# pfkb-1.1 6-phosphofructo-2-kinase domain-containing protein in Caenorhabditis elegans

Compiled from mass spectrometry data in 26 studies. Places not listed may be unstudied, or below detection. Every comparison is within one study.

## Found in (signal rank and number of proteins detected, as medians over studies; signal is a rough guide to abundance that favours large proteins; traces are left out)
- dauer larva  #130 of 3100 (1 study)
- larva  #180 of 3300 (1 study)
- whole body  #690 of 3300 (6 studies, 480 to 1600)
- whole animal  #900 of 4300 (5 studies, 270 to 1400)
- whole worm  #550 of 1400 (1 study)
- young adult  #1100 of 5200 (2 studies, 980 to 1200)
- whole organism  #1000 of 4100 (6 studies, 440 to 1800)
- embryo  #720 of 1900 (1 study)
- gonad  #1200 of 2500 (1 study)
- intestine  #1200 of 2100 (1 study)
- adult worm  #1300 of 2100 (1 study)

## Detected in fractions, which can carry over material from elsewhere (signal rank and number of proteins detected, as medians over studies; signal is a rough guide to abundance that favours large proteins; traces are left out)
- whole-animal lysate, insoluble fraction  #540 of 2700 (1 study)
- whole-animal lysate, soluble fraction  #780 of 4000 (1 study)
- whole animal, insoluble fraction  #880 of 3900 (1 study)

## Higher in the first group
- single whole adult Caenorhabditis elegans worms; adult day 5 vs adult day 1: 1.7× (n=11)

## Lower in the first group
- insoluble fraction of lysate from non-synchronized hsp-17 deletion Caenorhabditis elegans heated at 37 °C; added Hsp16.2 vs no added chaperone: 1.8× (n=4)
- whole adult C. elegans worms; daf-2(e1370) vs wild type, both at day 15 of adulthood: 1.6× (n=4)

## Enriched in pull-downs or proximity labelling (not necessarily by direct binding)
- antiserum co-immunoprecipitations from lysate of mixed-stage Caenorhabditis elegans worms; Sip1 pull-down vs pre-immune serum control, at 20 °C: quantified only in Sip1 20 °C (n=3)
- antiserum co-immunoprecipitations from lysate of mixed-stage Caenorhabditis elegans worms; Hsp16.2 pull-down vs pre-immune serum control, at 20 °C: quantified only in Hsp16.2 20 °C (n=3)